40S ribosomal protein S7 (LOC100499757) in Glycine max

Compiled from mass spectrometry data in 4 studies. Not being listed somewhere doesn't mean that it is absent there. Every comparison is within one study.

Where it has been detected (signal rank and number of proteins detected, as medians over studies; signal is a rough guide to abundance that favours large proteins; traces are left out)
* leaf | rank 430 of 4500 (2 studies, 420 to 430)
* tofu | rank 350 of 1300 (1 study)
* alternative protein food | rank 880 of 4300 (1 study)
* miso (microbial community with Glycine max) | rank 780 of 1200 (1 study)

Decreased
* low phosphate vs high phosphate, in first trifoliate leaves of soybean (Williams 82) seedlings grown hydroponically: 2.1× (n=3)